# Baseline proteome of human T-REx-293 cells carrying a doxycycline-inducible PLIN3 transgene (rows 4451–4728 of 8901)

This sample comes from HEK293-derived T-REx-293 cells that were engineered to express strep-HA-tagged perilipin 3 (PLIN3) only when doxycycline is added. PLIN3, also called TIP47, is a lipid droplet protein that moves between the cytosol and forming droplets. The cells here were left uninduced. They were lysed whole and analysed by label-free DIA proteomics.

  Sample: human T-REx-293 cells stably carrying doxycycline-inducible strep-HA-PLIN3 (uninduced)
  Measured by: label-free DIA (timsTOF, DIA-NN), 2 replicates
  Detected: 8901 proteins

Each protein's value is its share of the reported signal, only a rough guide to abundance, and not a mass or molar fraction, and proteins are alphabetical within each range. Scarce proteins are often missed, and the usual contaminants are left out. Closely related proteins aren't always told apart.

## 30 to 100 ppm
  ACBD7 (Acyl-CoA-binding domain-containing protein 7) [Q8N6N7]
  ACTMAP (Actin maturation protease) [Q5BKX5]
  ADD2 (Beta-adducin) [P35612]
  ADGRE5 (Adhesion G protein-coupled receptor E5) [P48960]
  AGO2 (Protein argonaute-2) [Q9UKV8]
  AMDHD2 (N-acetylglucosamine-6-phosphate deacetylase) [Q9Y303]
  ANAPC10 (Anaphase-promoting complex subunit 10) [Q9UM13]
  ANAPC16 (Anaphase-promoting complex subunit 16) [Q96DE5]
  ANKRD46 (Ankyrin repeat domain-containing protein 46) [Q86W74]
  ARAP1 (Arf-GAP with Rho-GAP domain, ANK repeat and PH domain-containing protein 1) [Q96P48]
  ARL15 (ADP-ribosylation factor-like protein 15) [Q9NXU5]
  ASPM (Abnormal spindle-like microcephaly-associated protein) [Q8IZT6]
  ATP13A2 (Polyamine-transporting ATPase 13A2) [Q9NQ11]
  ATP2C1 (Calcium-transporting ATPase type 2C member 1) [P98194]
  ATR (Serine/threonine-protein kinase ATR) [Q13535]
  BLTP2 (Bridge-like lipid transfer protein family member 2) [Q14667]
  BRAT1 (Integrator complex assembly factor BRAT1) [Q6PJG6]
  BRCC3 (Lys-63-specific deubiquitinase BRCC36) [P46736]
  BRD7 (Bromodomain-containing protein 7) [Q9NPI1]
  BRPF1 (Peregrin) [P55201]
  BTN2A1 (Butyrophilin subfamily 2 member A1) [Q7KYR7]
  C15orf40 (UPF0235 protein C15orf40) [Q8WUR7]
  C19orf53 (Leydig cell tumor 10 kDa protein homolog) [Q9UNZ5]
  C2CD5 (C2 domain-containing protein 5) [Q86YS7]
  C7orf25 (UPF0415 protein C7orf25) [Q9BPX7]
  CASC3 (Protein CASC3) [O15234]
  CCDC127 (Coiled-coil domain-containing protein 127) [Q96BQ5]
  CCNH (Cyclin-H) [P51946]
  CDC42BPB (Serine/threonine-protein kinase MRCK beta) [Q9Y5S2]
  CEMIP2 (Cell surface hyaluronidase CEMIP2) [Q9UHN6]
  CEP41 (Centrosomal protein of 41 kDa) [Q9BYV8]
  CERT1 (Ceramide transfer protein) [Q9Y5P4]
  CHMP3 (Charged multivesicular body protein 3) [Q9Y3E7]
  CIAO2A (Cytosolic iron-sulfur assembly component 2A) [Q9H5X1]
  CLP1 (Polyribonucleotide 5'-hydroxyl-kinase Clp1) [Q92989]
  CMTM4 (CKLF-like MARVEL transmembrane domain-containing protein 4) [Q8IZR5]
  CPLANE1 (Ciliogenesis and planar polarity effector 1) [Q9H799]
  CPNE8 (Copine-8) [Q86YQ8]
  CYRIA/CYRIB (CYFIP-related Rac1 interactor A) [Q9H0Q0]
  CYTH3/CYTH1 (Cytohesin-3) [O43739]
  ENTR1 (Endosome-associated-trafficking regulator 1) [Q96C92]
  EP300 (Histone acetyltransferase p300) [Q09472]
  EPB41L5 (Band 4.1-like protein 5) [Q9HCM4]
  ERAP2 (Endoplasmic reticulum aminopeptidase 2) [Q6P179]
  ESS2 (Splicing factor ESS-2 homolog) [Q96DF8]
  FAM117B (Protein FAM117B) [Q6P1L5]
  FARP2 (FERM, ARHGEF and pleckstrin domain-containing protein 2) [O94887]
  FBXO7 (F-box only protein 7) [Q9Y3I1]
  FTSJ1 (tRNA (cytidine(32)/guanosine(34)-2'-O)-methyltransferase) [Q9UET6]
  GDAP1 (Ganglioside-induced differentiation-associated protein 1) [Q8TB36]
  GUCY1B1 (Guanylate cyclase soluble subunit beta-1) [Q02153]
  HACD2 (Very-long-chain (3R)-3-hydroxyacyl-CoA dehydratase 2) [Q6Y1H2]
  HAUS4 (HAUS augmin-like complex subunit 4) [Q9H6D7]
  HEATR6 (HEAT repeat-containing protein 6) [Q6AI08]
  HLTF (Helicase-like transcription factor) [Q14527]
  HOXA10 (Homeobox protein Hox-A10) [P31260]
  HSPG2 (Basement membrane-specific heparan sulfate proteoglycan core protein) [P98160]
  IFT74 (Intraflagellar transport protein 74 homolog) [Q96LB3]
  INTS10 (Integrator complex subunit 10) [Q9NVR2]
  INTS13 (Integrator complex subunit 13) [Q9NVM9]
  INTS4 (Integrator complex subunit 4) [Q96HW7]
  ISCA2 (Iron-sulfur cluster assembly 2 homolog, mitochondrial) [Q86U28]
  ITSN1 (Intersectin-1) [Q15811]
  KCTD15 (BTB/POZ domain-containing protein KCTD15) [Q96SI1]
  KLHL7 (Kelch-like protein 7) [Q8IXQ5]
  LIN9 (Protein lin-9 homolog) [Q5TKA1]
  LRSAM1 (E3 ubiquitin-protein ligase LRSAM1) [Q6UWE0]
  MAGED2 (Melanoma-associated antigen D2) [Q9UNF1]
  MAP2K7 (Dual specificity mitogen-activated protein kinase kinase 7) [O14733]
  MCCC1 (Methylcrotonoyl-CoA carboxylase subunit alpha, mitochondrial) [Q96RQ3]
  MEAF6 (Chromatin modification-related protein MEAF6) [Q9HAF1]
  MED15 (Mediator of RNA polymerase II transcription subunit 15) [Q96RN5]
  MED25 (Mediator of RNA polymerase II transcription subunit 25) [Q71SY5]
  MED27 (Mediator of RNA polymerase II transcription subunit 27) [Q6P2C8]
  MRPL32 (Large ribosomal subunit protein bL32m) [Q9BYC8]
  MT-ATP8 (ATP synthase F(0) complex subunit 8) [P03928]
  MTA3 (Metastasis-associated protein MTA3) [Q9BTC8]
  MVK (Mevalonate kinase) [Q03426]
  NADK (NAD kinase) [O95544]
  NAGLU (Alpha-N-acetylglucosaminidase) [P54802]
  NEK7 (Serine/threonine-protein kinase Nek7) [Q8TDX7]
  NEO1 (Neogenin) [Q92859]
  NF1 (Neurofibromin) [P21359]
  NFYC (Nuclear transcription factor Y subunit gamma) [Q13952]
  NHERF2 (Na(+)/H(+) exchange regulatory cofactor NHE-RF2) [Q15599]
  NIT1 (Deaminated glutathione amidase) [Q86X76]
  NRAS/HRAS (GTPase NRas) [P01111]
  OBSL1 (Obscurin-like protein 1) [O75147]
  OSBPL11 (Oxysterol-binding protein-related protein 11) [Q9BXB4]
  OTUD5 (OTU domain-containing protein 5) [Q96G74]
  P4HA2 (Prolyl 4-hydroxylase subunit alpha-2) [O15460]
  PAAF1 (Proteasomal ATPase-associated factor 1) [Q9BRP4]
  PALM (Paralemmin-1) [O75781]
  PARVA (Alpha-parvin) [Q9NVD7]
  PGR (Progesterone receptor) [P06401]
  PHF23 (PHD finger protein 23) [Q9BUL5]
  PHLDB3 (Pleckstrin homology-like domain family B member 3) [Q6NSJ2]
  PLGRKT (Plasminogen receptor (KT)) [Q9HBL7]
  POMK (Protein O-mannose kinase) [Q9H5K3]
  PPFIA1 (Liprin-alpha-1) [Q13136]
  PPM1B (Protein phosphatase 1B) [O75688]
  PRORP (Mitochondrial ribonuclease P catalytic subunit) [O15091]
  QRICH1 (Transcriptional regulator QRICH1) [Q2TAL8]
  RAB24 (Ras-related protein Rab-24) [Q969Q5]
  RAB6B (Ras-related protein Rab-6B) [Q9NRW1]
  RABEP2 (Rab GTPase-binding effector protein 2) [Q9H5N1]
  RAD1 (Cell cycle checkpoint protein RAD1) [O60671]
  RAPGEF1 (Rap guanine nucleotide exchange factor 1) [Q13905]
  RBBP9 (Serine hydrolase RBBP9) [O75884]
  REPS1 (RalBP1-associated Eps domain-containing protein 1) [Q96D71]
  RNF170 (E3 ubiquitin-protein ligase RNF170) [Q96K19]
  RNPC3 (RNA-binding region-containing protein 3) [Q96LT9]
  RPAP1 (RNA polymerase II-associated protein 1) [Q9BWH6]
  RWDD1 (RWD domain-containing protein 1) [Q9H446]
  S100A11 (Protein S100-A11) [P31949]
  SBNO1 (Protein strawberry notch homolog 1) [A3KN83]
  SLC12A7 (Solute carrier family 12 member 7) [Q9Y666]
  SLC1A4 (Neutral amino acid transporter A) [P43007]
  SLC5A6 (Sodium-dependent multivitamin transporter) [Q9Y289]
  SMAD5 (Mothers against decapentaplegic homolog 5) [Q99717]
  SORBS3 (Vinexin) [O60504]
  SPAG1 (Sperm-associated antigen 1) [Q07617]
  STK24 (Serine/threonine-protein kinase 24) [Q9Y6E0]
  SUDS3 (Sin3 histone deacetylase corepressor complex component SDS3) [Q9H7L9]
  SWAP70 (Switch-associated protein 70) [Q9UH65]
  TASOR (Protein TASOR) [Q9UK61]
  TCP10L (T-complex protein 10A homolog 1) [Q8TDR4]
  TEFM (Transcription elongation factor, mitochondrial) [Q96QE5]
  TMEM209 (Transmembrane protein 209) [Q96SK2]
  TOR2A (Torsin-2A) [Q5JU69]
  TPBG (Trophoblast glycoprotein) [Q13641]
  TRAPPC2/TRAPPC2B (Trafficking protein particle complex subunit 2) [P0DI81]
  TRIQK (Triple QxxK/R motif-containing protein) [Q629K1]
  TROAP (Tastin) [Q12815]
  TSC2 (Tuberin) [P49815]
  TUBA1A (Tubulin alpha-1A chain) [Q71U36]
  UBAC2 (Ubiquitin-associated domain-containing protein 2) [Q8NBM4]
  UFSP2 (Ufm1-specific protease 2) [Q9NUQ7]
  USP22 (Ubiquitin carboxyl-terminal hydrolase 22) [Q9UPT9]
  UTP23 (rRNA-processing protein UTP23 homolog) [Q9BRU9]
  VKORC1 (Vitamin K epoxide reductase complex subunit 1) [Q9BQB6]
  YEATS2 (YEATS domain-containing protein 2) [Q9ULM3]
  YTHDF1 (YTH domain-containing family protein 1) [Q9BYJ9]
  ZMYM2 (Zinc finger MYM-type protein 2) [Q9UBW7]
  ZNF644 (Zinc finger protein 644) [Q9H582]

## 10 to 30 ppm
  ABI2 (Abl interactor 2) [Q9NYB9]
  ACY1 (Aminoacylase-1) [Q03154]
  ARMC10 (Armadillo repeat-containing protein 10) [Q8N2F6]
  BCL2L13 (Bcl-2-like protein 13) [Q9BXK5]
  BDH2 (Dehydrogenase/reductase SDR family member 6) [Q9BUT1]
  BTBD2 (BTB/POZ domain-containing protein 2) [Q9BX70]
  C10orf67 (Uncharacterized protein C10orf67, mitochondrial) [Q8IYJ2]
  CARNMT1 (Carnosine N-methyltransferase) [Q8N4J0]
  CBLL1 (E3 ubiquitin-protein ligase Hakai) [Q75N03]
  CCDC22 (Coiled-coil domain-containing protein 22) [O60826]
  CCDC82 (Coiled-coil domain-containing protein 82) [Q8N4S0]
  CCNB2 (G2/mitotic-specific cyclin-B2) [O95067]
  CCNY (Cyclin-Y) [Q8ND76]
  CENPK (Centromere protein K) [Q9BS16]
  CEP290 (Centrosomal protein of 290 kDa) [O15078]
  CNOT4 (CCR4-NOT transcription complex subunit 4) [O95628]
  COG4 (Conserved oligomeric Golgi complex subunit 4) [Q9H9E3]
  COG5 (Conserved oligomeric Golgi complex subunit 5) [Q9UP83]
  COMMD4 (COMM domain-containing protein 4) [Q9H0A8]
  CRTAP (Cartilage-associated protein) [O75718]
  DAAM1 (Disheveled-associated activator of morphogenesis 1) [Q9Y4D1]
  DAG1 (Dystroglycan 1) [Q14118]
  DBI (Acyl-CoA-binding protein) [P07108]
  DERL2 (Derlin-2) [Q9GZP9]
  DESI2 (Deubiquitinase DESI2) [Q9BSY9]
  DIP2C (Disco-interacting protein 2 homolog C) [Q9Y2E4]
  DMAC1 (Distal membrane-arm assembly complex protein 1) [Q96GE9]
  DMAC2 (Distal membrane-arm assembly complex protein 2) [Q9NW81]
  DNAAF10 (Dynein axonemal assembly factor 10) [Q96MX6]
  DNAJC17 (DnaJ homolog subfamily C member 17) [Q9NVM6]
  DPY19L1 (Protein C-mannosyl-transferase DPY19L1) [Q2PZI1]
  EML1 (Echinoderm microtubule-associated protein-like 1) [O00423]
  EML2 (Echinoderm microtubule-associated protein-like 2) [O95834]
  ENPEP (Glutamyl aminopeptidase) [Q07075]
  FAM91A1 (Protein FAM91A1) [Q658Y4]
  FASTKD3 (FAST kinase domain-containing protein 3, mitochondrial) [Q14CZ7]
  FBXO9 (F-box only protein 9) [Q9UK97]
  FRA10AC1 (Protein FRA10AC1) [Q70Z53]
  FYN (Tyrosine-protein kinase Fyn) [P06241]
  FYTTD1 (UAP56-interacting factor) [Q96QD9]
  GBE1 (1,4-alpha-glucan-branching enzyme) [Q04446]
  GEMIN6 (Gem-associated protein 6) [Q8WXD5]
  GIGYF1 (GRB10-interacting GYF protein 1) [O75420]
  GPATCH11 (G patch domain-containing protein 11) [Q8N954]
  GTF2H3 (General transcription factor IIH subunit 3) [Q13889]
  HEATR5B (HEAT repeat-containing protein 5B) [Q9P2D3]
  HSP90AA4P (Putative heat shock protein HSP 90-alpha A4) [Q58FG1]
  INPP5K (Inositol polyphosphate 5-phosphatase K) [Q9BT40]
  ITGA7 (Integrin alpha-7) [Q13683]
  ITGAV (Integrin alpha-V) [P06756]
  KATNA1 (Katanin p60 ATPase-containing subunit A1) [O75449]
  KDM5A (Lysine-specific demethylase 5A) [P29375]
  L3MBTL3 (Lethal(3)malignant brain tumor-like protein 3) [Q96JM7]
  LETMD1 (LETM1 domain-containing protein 1) [Q6P1Q0]
  LMAN2L (VIP36-like protein) [Q9H0V9]
  LMBR1 (Limb region 1 protein homolog) [Q8WVP7]
  LMBRD1 (Lysosomal cobalamin transport escort protein LMBD1) [Q9NUN5]
  LPP (Lipoma-preferred partner) [Q93052]
  LRRC57 (Leucine-rich repeat-containing protein 57) [Q8N9N7]
  LYN (Tyrosine-protein kinase Lyn) [P07948]
  MAMDC2 (MAM domain-containing protein 2) [Q7Z304]
  MAN2A1 (Alpha-mannosidase 2) [Q16706]
  MED8 (Mediator of RNA polymerase II transcription subunit 8) [Q96G25]
  MGMT (Methylated-DNA--protein-cysteine methyltransferase) [P16455]
  MID1 (E3 ubiquitin-protein ligase Midline-1) [O15344]
  MMS22L (Protein MMS22-like) [Q6ZRQ5]
  MPP7 (MAGUK p55 subfamily member 7) [Q5T2T1]
  MSRA (Mitochondrial peptide methionine sulfoxide reductase) [Q9UJ68]
  MTMR12 (Myotubularin-related protein 12) [Q9C0I1]
  MTMR2 (Phosphatidylinositol-3,5-bisphosphate 3-phosphatase MTMR2) [Q13614]
  NBAS (NBAS subunit of NRZ tethering complex) [A2RRP1]
  NEDD4L (E3 ubiquitin-protein ligase NEDD4-like) [Q96PU5]
  NFAT5 (Nuclear factor of activated T-cells 5) [O94916]
  NFIA (Nuclear factor 1 A-type) [Q12857]
  NME7 (Nucleoside diphosphate kinase homolog 7) [Q9Y5B8]
  NR2C2AP (Nuclear receptor 2C2-associated protein) [Q86WQ0]
  NSUN5 (28S rRNA (cytosine-C(5))-methyltransferase) [Q96P11]
  PALM3 (Paralemmin-3) [A6NDB9]
  PARP4 (Protein mono-ADP-ribosyltransferase PARP4) [Q9UKK3]
  PDLIM7 (PDZ and LIM domain protein 7) [Q9NR12]
  PHKG2 (Phosphorylase b kinase gamma catalytic chain, liver/testis isoform) [P15735]
  PIBF1 (Progesterone-induced-blocking factor 1) [Q8WXW3]
  PKN3 (Serine/threonine-protein kinase N3) [Q6P5Z2]
  PKP4 (Plakophilin-4) [Q99569]
  POLR3D (DNA-directed RNA polymerase III subunit RPC4) [P05423]
  PPP2R2D (Serine/threonine-protein phosphatase 2A 55 kDa regulatory subunit B delta isoform) [Q66LE6]
  PRKAR1B (cAMP-dependent protein kinase type I-beta regulatory subunit) [P31321]
  PRUNE1 (Exopolyphosphatase PRUNE1) [Q86TP1]
  PSTPIP2 (Proline-serine-threonine phosphatase-interacting protein 2) [Q9H939]
  PTP4A2 (Protein tyrosine phosphatase type IVA 2) [Q12974]
  PTPMT1 (Phosphatidylglycerophosphatase and protein-tyrosine phosphatase 1) [Q8WUK0]
  PTPN2 (Tyrosine-protein phosphatase non-receptor type 2) [P17706]
  PUM2 (Pumilio homolog 2) [Q8TB72]
  QNG1 (Queuosine 5'-phosphate N-glycosylase/hydrolase) [Q5T6V5]
  RHOC/RHOA (Rho-related GTP-binding protein RhoC) [P08134]
  RNF113A (E3 ubiquitin-protein ligase RNF113A) [O15541]
  RRM2B (Ribonucleoside-diphosphate reductase subunit M2 B) [Q7LG56]
  RSPRY1 (RING finger and SPRY domain-containing protein 1) [Q96DX4]
  RWDD4 (RWD domain-containing protein 4) [Q6NW29]
  SAMSN1 (SAM domain-containing protein SAMSN-1) [Q9NSI8]
  SBF2 (Myotubularin-related protein 13) [Q86WG5]
  SEC24D (Protein transport protein Sec24D) [O94855]
  SEC61A2 (Protein transport protein Sec61 subunit alpha isoform 2) [Q9H9S3]
  SELENON (Selenoprotein N) [Q9NZV5]
  SELENOS (Selenoprotein S) [Q9BQE4]
  SH3BP4 (SH3 domain-binding protein 4) [Q9P0V3]
  SLC35B1 (Solute carrier family 35 member B1) [P78383]
  SLC7A6 (Y+L amino acid transporter 2) [Q92536]
  SLIT2 (Slit homolog 2 protein) [O94813]
  SMAD1/SMAD5 (Mothers against decapentaplegic homolog 1) [Q15797]
  SURF2 (Surfeit locus protein 2) [Q15527]
  SV2A (Synaptic vesicle glycoprotein 2A) [Q7L0J3]
  SYNGR1 (Synaptogyrin-1) [O43759]
  TBPL1 (TATA box-binding protein-like 1) [P62380]
  THAP12 (52 kDa repressor of the inhibitor of the protein kinase) [O43422]
  TMEM63A (Mechanosensitive cation channel TMEM63A) [O94886]
  TMPPE (Transmembrane protein with metallophosphoesterase domain) [Q6ZT21]
  TMUB1 (Transmembrane and ubiquitin-like domain-containing protein 1) [Q9BVT8]
  TSEN34 (tRNA-splicing endonuclease subunit Sen34) [Q9BSV6]
  UBE2J1 (Ubiquitin-conjugating enzyme E2 J1) [Q9Y385]
  UBP1 (Upstream-binding protein 1) [Q9NZI7]
  UIMC1 (BRCA1-A complex subunit RAP80) [Q96RL1]
  ULBP2 (UL16-binding protein 2) [Q9BZM5]
  ULBP3 (UL16-binding protein 3) [Q9BZM4]
  USF1/USF2 (Upstream stimulatory factor 1) [P22415]
  VANGL1 (Vang-like protein 1) [Q8TAA9]
  VPS26C (Vacuolar protein sorting-associated protein 26C) [O14972]
  WFS1 (Wolframin) [O76024]
  WRAP53 (Telomerase Cajal body protein 1) [Q9BUR4]
  YES1 (Tyrosine-protein kinase Yes) [P07947]
  ZC3H7A (Zinc finger CCCH domain-containing protein 7A) [Q8IWR0]
  ZNHIT2 (Zinc finger HIT domain-containing protein 2) [Q9UHR6]
  ZWILCH (Protein zwilch homolog) [Q9H900]